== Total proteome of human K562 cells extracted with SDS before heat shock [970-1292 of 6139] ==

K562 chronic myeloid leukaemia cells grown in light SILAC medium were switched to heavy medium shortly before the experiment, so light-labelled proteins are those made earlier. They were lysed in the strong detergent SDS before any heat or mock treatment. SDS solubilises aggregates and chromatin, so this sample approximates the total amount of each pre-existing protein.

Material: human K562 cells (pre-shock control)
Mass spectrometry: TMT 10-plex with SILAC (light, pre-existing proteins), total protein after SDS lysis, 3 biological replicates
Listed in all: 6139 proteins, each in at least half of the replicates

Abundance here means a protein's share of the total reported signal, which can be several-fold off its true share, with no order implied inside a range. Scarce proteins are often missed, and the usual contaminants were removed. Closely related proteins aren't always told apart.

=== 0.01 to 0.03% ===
Very long-chain specific acyl-CoA dehydrogenase, mitochondrial (ACADVL)
Acetyl-CoA acetyltransferase, cytosolic (ACAT2)
Cytoplasmic aconitate hydratase (ACO1)
Cytosolic acyl coenzyme A thioester hydrolase (ACOT7)
Actin-like protein 6A (ACTL6A)
Aminoacylase-1 (ACY1)
Beta-adducin (ADD2)
Adenosine kinase (ADK)
Activity-dependent neuroprotector homeobox protein (ADNP)
4-trimethylaminobutyraldehyde dehydrogenase (ALDH9A1)
Anaphase-promoting complex subunit 1 (ANAPC1)
Ankyrin repeat and KH domain-containing protein 1 (ANKHD1)
Annexin A4 (ANXA4)
AP-1 complex subunit beta-1 (AP1B1)
AP-1 complex subunit mu-1 (AP1M1)
AP-2 complex subunit mu (AP2M1)
AT-rich interactive domain-containing protein 1A (ARID1A)
Activating signal cointegrator 1 complex subunit 3 (ASCC3)
Set1/Ash2 histone methyltransferase complex subunit ASH2 (ASH2L)
Ubiquitin-like-conjugating enzyme ATG3 (ATG3)
ATP synthase F(1) complex subunit gamma, mitochondrial (ATP5F1C)
Protein ATP5J2-PTCD1 (ATP5J2)
ATP synthase peripheral stalk subunit b, mitochondrial (ATP5PB)
ATP synthase peripheral stalk subunit d, mitochondrial (ATP5PD)
V-type proton ATPase 116 kDa subunit a 1 (ATP6V0A1)
V-type proton ATPase subunit E 1 (ATP6V1E1)
V-type proton ATPase subunit H (ATP6V1H)
Ataxin-10 (ATXN10)
Bromodomain adjacent to zinc finger domain protein 1A (BAZ1A)
BRCA2 and CDKN1A-interacting protein (BCCIP)
Protein bicaudal D homolog 2 (BICD2)
Biorientation of chromosomes in cell division protein 1-like 1 (BOD1L1)
Ribosome biogenesis protein BOP1 (BOP1)
Transcription factor BTF3 (BTF3)
Complement component 1 Q subcomponent-binding protein, mitochondrial (C1QBP)
Calpain-2 catalytic subunit (CAPN2)
F-actin-capping protein subunit alpha-1 (CAPZA1)
Caveolae-associated protein 1 (CAVIN1)
Chromobox protein homolog 5 (CBX5)
Cell division cycle and apoptosis regulator protein 1 (CCAR1)
Coiled-coil domain-containing protein 124 (CCDC124)
G2/mitotic-specific cyclin-B1 (CCNB1)
Hsp90 co-chaperone Cdc37 (CDC37)
Cyclin-dependent kinase 12 (CDK12)
Threonylcarbamoyladenosine tRNA methylthiotransferase (CDKAL1)
CDKN2A-interacting protein (CDKN2AIP)
Chloride channel CLIC-like protein 1 (CLCC1)
Chloride intracellular channel protein 2 (CLIC2)
Chloride intracellular channel protein 4 (CLIC4)
Calponin (CNN2)
2',3'-cyclic-nucleotide 3'-phosphodiesterase (CNP)
Coatomer protein complex, subunit epsilon, isoform CRA_g (COPE)
Coatomer subunit gamma-1 (COPG1)
Cytochrome c oxidase subunit 4 isoform 1, mitochondrial (COX4I1)
Oxygen-dependent coproporphyrinogen-III oxidase, mitochondrial (CPOX)
Cleavage and polyadenylation specificity factor subunit 2 (CPSF2)
Cleavage and polyadenylation specificity factor subunit 6 (CPSF6)
Crk-like protein (CRKL)
Tyrosine-protein kinase CSK (CSK)
Casein kinase II subunit alpha' (CSNK2A2)
Cleavage stimulation factor subunit 3 (CSTF3)
Catenin delta-1 (CTNND1)
Cullin 4B, isoform CRA_e (CUL4B)
Homeobox protein cut-like 1 (CUX1)
Pre-mRNA-splicing factor CWC22 homolog (CWC22)
CYFIP-related Rac1 interactor B (CYRIB)
CXXC motif containing zinc binding protein (CZIB)
Spliceosome RNA helicase DDX39B (DDX39B)
Probable ATP-dependent RNA helicase DDX52 (DDX52)
Probable ATP-dependent RNA helicase DDX56 (DDX56)
Dihydrofolate reductase (DHFR)
ATP-dependent DNA/RNA helicase DHX36 (DHX36)
Pre-mRNA-splicing factor ATP-dependent RNA helicase PRP16 (DHX38)
Disks large-associated protein 5 (DLGAP5)
DnaJ homolog subfamily A member 2 (DNAJA2)
DnaJ homolog subfamily B member 1 (DNAJB1)
DnaJ homolog subfamily B member 11 (DNAJB11)
Deoxynucleotidyltransferase terminal-interacting protein 2 (DNTTIP2)
Developmentally-regulated GTP-binding protein 1 (DRG1)
Delta(3,5)-Delta(2,4)-dienoyl-CoA isomerase, mitochondrial (ECH1)
Eukaryotic translation initiation factor 3 subunit K (EIF3K)
Eukaryotic translation initiation factor 3 subunit M (EIF3M)
Eukaryotic initiation factor 4A-II (EIF4A2)
Eukaryotic translation initiation factor 6 (EIF6)
Zinc phosphodiesterase ELAC protein 2 (ELAC2)
Elongator complex protein 1 (ELP1)
Band 4.1-like protein 2 (EPB41L2)
Epiplakin (EPPK1)
Epidermal growth factor receptor substrate 15-like 1 (EPS15L1)
Endoplasmic reticulum resident protein 44 (ERP44)
ESF1 homolog (ESF1)
FAS-associated factor 2 (FAF2)
Protein FAM114A2 (FAM114A2)
Constitutive coactivator of PPAR-gamma-like protein 1 (FAM120A)
Fanconi anemia group I protein (FANCI)
Phenylalanine--tRNA ligase alpha subunit (FARSA)
Farnesyl pyrophosphate synthase (FDPS)
Ferrochelatase, mitochondrial (FECH)
Pre-mRNA 3'-end-processing factor FIP1 (FIP1L1)
Peptidyl-prolyl cis-trans isomerase FKBP8 (FKBP8)
Protein flightless-1 homolog (FLII)
Ferritin light chain (FTL)
RNA-binding protein FUS (FUS)
Ras GTPase-activating protein-binding protein 2 (G3BP2)
H/ACA ribonucleoprotein complex subunit 1 (GAR1)
Golgi-specific brefeldin A-resistance guanine nucleotide exchange factor 1 (GBF1)
Gamma-glutamylcyclotransferase (GGCT)
Glyoxalase domain-containing protein 4 (GLOD4)
Golgin subfamily A member 4 (GOLGA4)
Golgin subfamily B member 1 (GOLGB1)
G patch domain-containing protein 4 (GPATCH4)
Glycerol-3-phosphate dehydrogenase, mitochondrial (GPD2)
G-patch domain and KOW motifs-containing protein (GPKOW)
COP9 signalosome complex subunit 1 (GPS1)
Growth factor receptor-bound protein 2 (GRB2)
General transcription factor IIF subunit 2 (GTF2F2)
General transcription factor 3C polypeptide 1 (GTF3C1)
Histone H1.10 (H1-10)
Probable E3 ubiquitin-protein ligase HERC1 (HERC1)
Hepatocyte growth factor-regulated tyrosine kinase substrate (HGS)
3-hydroxyisobutyryl-CoA hydrolase, mitochondrial (HIBCH)
Adenosine 5'-monophosphoramidase HINT1 (HINT1)
Helicase-like transcription factor (HLTF)
Porphobilinogen deaminase (HMBS)
Heterogeneous nuclear ribonucleoprotein A0 (HNRNPA0)
Hypoxanthine-guanine phosphoribosyltransferase (HPRT1)
3-hydroxyacyl-CoA dehydrogenase type-2 (HSD17B10)
Insulin-like growth factor 2 mRNA-binding protein 2 (IGF2BP2)
Protein Red (IK)
Interleukin enhancer-binding factor 2 (ILF2)
Importin-11 (IPO11)
Ras GTPase-activating-like protein IQGAP2 (IQGAP2)
Inositol-3-phosphate synthase 1 (ISYNA1)
Lysine-specific histone demethylase 1A (KDM1A)
Protein CIP2A (KIAA1524)
DNA/RNA-binding protein KIN17 (KIN)
Protein KRI1 homolog (KRI1)
Ribosomal biogenesis protein LAS1L (LAS1L)
Protein ERGIC-53 (LMAN1)
Leucine-rich repeat flightless-interacting protein 1 (LRRFIP1)
Protein LTV1 homolog (LTV1)
Cisplatin resistance-associated overexpressed protein, isoform CRA_b (LUC7L3)
Mitotic spindle assembly checkpoint protein MAD1 (MAD1L1)
Melanoma-associated antigen B2 (MAGEB2)
Melanoma-associated antigen D2 (MAGED2)
Microtubule-associated protein RP/EB family member 1 (MAPRE1)
7SK snRNA methylphosphate capping enzyme (MEPCE)
Large ribosomal subunit protein mL39 (MRPL39)
Small ribosomal subunit protein mS27 (MRPS27)
Serine/threonine-protein kinase mTOR (MTOR)
Myosin light chain 4 (MYL4)
N-alpha-acetyltransferase 25, NatB auxiliary subunit (NAA25)
Alpha-soluble NSF attachment protein (NAPA)
Nuclear cap-binding protein subunit 1 (NCBP1)
BOS complex subunit NCLN (NCLN)
NADH-ubiquinone oxidoreductase 75 kDa subunit, mitochondrial (NDUFS1)
NADH dehydrogenase [ubiquinone] iron-sulfur protein 3, mitochondrial (NDUFS3)
NADH dehydrogenase (Ubiquinone) flavoprotein 1, 51kDa, isoform CRA_c (NDUFV1)
Nuclear export mediator factor NEMF (NEMF)
Nestin (NES)
Protein Niban 1 (NIBAN1)
60S ribosomal export protein NMD3 (NMD3)
Glycylpeptide N-tetradecanoyltransferase 1 (NMT1)
RNA-binding protein NOB1 (NOB1)
Nucleolar protein 8 (NOL8)
28S rRNA (cytosine(4447)-C(5))-methyltransferase (NOP2)
Nuclear protein localization protein 4 homolog (NPLOC4)
NudC domain-containing protein 1 (NUDCD1)
ADP-sugar pyrophosphatase (NUDT5)
Kinetochore protein Nuf2 (NUF2)
Nuclear pore complex protein Nup50 (NUP50)
Nucleoporin p54 (NUP54)
Nuclear pore complex protein Nup85 (NUP85)
Nuclear pore complex protein Nup88 (NUP88)
Protein O-GlcNAcase (OGA)
2-oxoglutarate dehydrogenase, mitochondrial (OGDH)
UDP-N-acetylglucosamine--peptide N-acetylglucosaminyltransferase 110 kDa subunit (OGT)
5-oxoprolinase (OPLAH)
Oxysterol-binding protein-related protein 3 (OSBPL3)
Cystathionine beta-synthase-like protein (P0DN79)
Prolyl 4-hydroxylase subunit alpha-1 (P4HA1)
Protein kinase C and casein kinase substrate in neurons protein 2 (PACSIN2)
RNA polymerase II-associated factor 1 homolog (PAF1)
Protein polybromo-1 (PBRM1)
Pyruvate carboxylase, mitochondrial (PC)
Poly(rC)-binding protein 2 (PCBP2)
Protein-L-isoaspartate O-methyltransferase (PCMT1)
Ethanolamine-phosphate cytidylyltransferase (PCYT2)
Pyruvate dehydrogenase E1 component subunit alpha, somatic form, mitochondrial (PDHA1)
Phosphatidylethanolamine-binding protein 1 (PEBP1)
Pescadillo homolog (PES1)
Prefoldin subunit 6 (PFDN6)
ATP-dependent 6-phosphofructokinase, muscle type (PFKM)
Serine/threonine-protein phosphatase PGAM5, mitochondrial (PGAM5)
Phosphoacetylglucosamine mutase (PGM3)
PHD finger protein 6 (PHF6)
Phosphatidylinositol 4-kinase alpha (PI4KA)
Phosphatidylinositol-binding clathrin assembly protein (PICALM)
Presequence protease, mitochondrial (PITRM1)
Serine/threonine-protein kinase PLK1 (PLK1)
Procollagen-lysine,2-oxoglutarate 5-dioxygenase 1 (PLOD1)
Protein PML (PML)
Mitochondrial-processing peptidase subunit beta (PMPCB)
RNA-binding protein PNO1 (PNO1)
DNA polymerase (POLA1)
DNA-directed RNA polymerase I subunit RPA2 (POLR1B)
DNA-directed RNA polymerase III subunit RPC1 (POLR3A)
DNA-directed RNA polymerase III subunit RPC2 (POLR3B)
Amidophosphoribosyltransferase (PPAT)
Peptidyl-prolyl cis-trans isomerase-like 1 (PPIL1)
Serine/threonine-protein phosphatase 1 regulatory subunit 10 (PPP1R10)
Serine/threonine-protein phosphatase 6 regulatory subunit 3 (PPP6R3)
Peptidylprolyl isomerase domain and WD repeat-containing protein 1 (PPWD1)
Prolyl endopeptidase (PREP)
DNA primase small subunit (PRIM1)
Protein kinase C beta type (PRKCB)
Proteasome subunit alpha type (PSMA2)
Proteasome subunit beta type-1 (PSMB1)
Proteasome subunit beta type-3 (PSMB3)
Proteasome subunit beta type-5 (PSMB5)
Proteasome activator complex subunit 2 (PSME2)
Proteasome activator complex subunit 4 (PSME4)
Polypyrimidine tract-binding protein 1 (PTBP1)
Periodic tryptophan protein 1 homolog (PWP1)
Ras-related protein Rab-11B (RAB11B)
Ras-related protein Rab-1B (RAB1B)
Rab3 GTPase-activating protein catalytic subunit (RAB3GAP1)
Chromosome 9 open reading frame 86, isoform CRA_b (RABL6)
RNA-binding protein 10 (RBM10)
Pre-mRNA-splicing factor RBM22 (RBM22)
RNA-binding protein 25 (RBM25)
RNA-binding protein 26 (RBM26)
RNA-binding protein 27 (RBM27)
RNA-binding protein 6 (RBM6)
ATP-dependent DNA helicase Q1 (RECQL)
RELA protein (RELA)
mRNA cap guanine-N(7) methyltransferase (RNMT)
Aminopeptidase B (RNPEP)
Large ribosomal subunit protein uL5 (RPL11)
60S ribosomal protein L14 (RPL14)
Large ribosomal subunit protein eL31 (RPL31)
Regulation of nuclear pre-mRNA domain-containing protein 2 (RPRD2)
Small ribosomal subunit protein eS12 (RPS12)
Small ribosomal subunit protein uS11 (RPS14)
Small ribosomal subunit protein uS10 (RPS20)
40S ribosomal protein S23 (RPS23)
Ribosomal protein S6 kinase (RPS6KA1)
Ribosomal protein S6 kinase alpha-3 (RPS6KA3)
U3 small nucleolar RNA-interacting protein 2 (RRP9)
Ribosome biogenesis regulatory protein homolog (RRS1)
RNA polymerase-associated protein RTF1 homolog (RTF1)
Sorting and assembly machinery component 50 homolog (SAMM50)
SAM domain-containing protein SAMSN-1 (SAMSN1)
Sterol carrier protein 2 (SCP2)
Protein scribble homolog (SCRIB)
Protein SDA1 homolog (SDAD1)
Translocation protein SEC63 homolog (SEC63)
Paired amphipathic helix protein Sin3a (SIN3A)
Neutral amino acid transporter B(0) (SLC1A5)
Mitochondrial adenyl nucleotide antiporter SLC25A24 (SLC25A24)
SWI/SNF-related matrix-associated actin-dependent regulator of chromatin subfamily A containing DEAD/H box 1 (SMARCAD1)
SWI/SNF-related matrix-associated actin-dependent regulator of chromatin subfamily E member 1 (SMARCE1)
WD40 repeat-containing protein SMU1 (SMU1)
Synaptosomal-associated protein 23 (SNAP23)
U1 small nuclear ribonucleoprotein A (SNRPA)
NHP2-like protein 1 (SNU13)
Superoxide dismutase (SOD2)
Spectrin alpha chain, non-erythrocytic 1 (SPTAN1)
Spermidine synthase (SRM)
SRSF protein kinase 1 (SRPK1)
Signal recognition particle receptor subunit beta (SRPRB)
Serine/arginine-rich splicing factor 5 (SRSF5)
Protein SSX1 (SSX1)
Cohesin subunit SA-2 (STAG2)
Serine-threonine kinase receptor-associated protein (STRAP)
Spermatid perinuclear RNA-binding protein (STRBP)
E3 ubiquitin-protein ligase CHIP (STUB1)
Syntaxin-5 (STX5)
Succinate--CoA ligase [ADP-forming] subunit beta, mitochondrial (SUCLA2)
TAR DNA-binding protein 43 (TARDBP)
Transducin beta-like protein 2 (TBL2)
Testin (TES)
Dimethyladenosine transferase 2, mitochondrial (TFB2M)
Thymocyte nuclear protein 1 (THYN1)
Mitochondrial import inner membrane translocase subunit TIM50 (TIMM50)
Tight junction protein 2 (TJP2)
Torsin-1A-interacting protein 1 (TOR1AIP1)
Tumor protein D54 (TPD52L2)
TNF receptor-associated factor 2 (TRAF2)
tRNA (guanine(27)-N(2))-dimethyltransferase (TRMT1L)
Elongation factor Ts, mitochondrial (TSFM)
Translin-associated protein X (TSNAX)
Tubulin--tyrosine ligase-like protein 12 (TTLL12)
Tubulin beta-4B chain (TUBB4B)
Gamma-taxilin (TXLNG)
Thymidylate synthase (TYMS)
Splicing factor U2AF 65 kDa subunit (U2AF2)
Ubiquitin-associated domain-containing protein 1 (UBAC1)
Ubiquitin-associated protein 2 (UBAP2)
Ubiquitin-associated protein 2-like (UBAP2L)
Ubiquitin-conjugating enzyme E2 N (UBE2N)
(E3-independent) E2 ubiquitin-conjugating enzyme (UBE2O)
Ubiquitin conjugation factor E4 B (UBE4B)
Ubiquitin carboxyl-terminal hydrolase isozyme L5 (UCHL5)
UDP-glucose:glycoprotein glucosyltransferase 1 (UGGT1)
Protein unc-13 homolog D (UNC13D)
Regulator of nonsense transcripts 2 (UPF2)
Cytochrome b-c1 complex subunit 7 (UQCRB)
Nucleolar pre-ribosomal-associated protein 1 (URB1)
Ubiquitin carboxyl-terminal hydrolase 48 (USP48)
U3 small nucleolar RNA-associated protein 4 homolog (UTP4)
Synaptic vesicle membrane protein VAT-1 homolog (VAT1)
WD repeat and HMG-box DNA-binding protein 1 (WDHD1)
Ribosome biogenesis protein WDR12 (WDR12)
WD repeat-containing protein 36 (WDR36)
WD repeat-containing protein 44 (WDR44)
Exportin-T (XPOT)
14-3-3 protein beta/alpha (YWHAB)
14-3-3 protein theta (YWHAQ)
Zinc finger CCHC domain-containing protein 8 (ZCCHC8)
MYND-type zinc finger-containing chromatin reader ZMYND8 (ZMYND8)
Zinc finger protein ZPR1 (ZPR1)
Zinc finger Ran-binding domain-containing protein 2 (ZRANB2)